Serum metabolites in mice 24 hours after a single 5% carbon tetrachloride dose

Mice were given olive oil intraperitoneally three times a week for almost four weeks. At the twelfth injection the oil instead carried 5% carbon tetrachloride (CCl4) at 10 mL/kg, and serum was collected 24 hours later. Controls received only olive oil. CCl4 is converted in the liver to a reactive radical that causes acute hepatocellular necrosis.

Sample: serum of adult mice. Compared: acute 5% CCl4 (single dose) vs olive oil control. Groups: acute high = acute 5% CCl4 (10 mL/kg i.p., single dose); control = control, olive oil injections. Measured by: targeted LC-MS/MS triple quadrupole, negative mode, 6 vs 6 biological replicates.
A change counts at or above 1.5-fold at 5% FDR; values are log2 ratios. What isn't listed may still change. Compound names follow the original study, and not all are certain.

Of 23 compounds compared, 5 were higher and 2 lower in “acute high” than in “control”.

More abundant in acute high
Compound	Log2 ratio	Replicates agreeing
Taurodeoxycholic acid	+2.8	6/6
Taurochenodeoxycholic acid	+2.8	6/6
Allantoin	+1.3	6/6
Fructose	+0.9	6/6
Glucose	+0.6	6/6

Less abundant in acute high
Molecule	Log2 ratio	Replicates agreeing
Azelaic acid	-0.9	6/6
Indoxyl sulfate	-0.7	6/6

Serum taurine-conjugated bile acids climb several-fold, consistent with impaired hepatic bile acid clearance after acute injury. Allantoin, a purine breakdown product in mice, is also higher. Taurodeoxycholic and taurochenodeoxycholic acid are isomers with identical values and may be a single unresolved signal.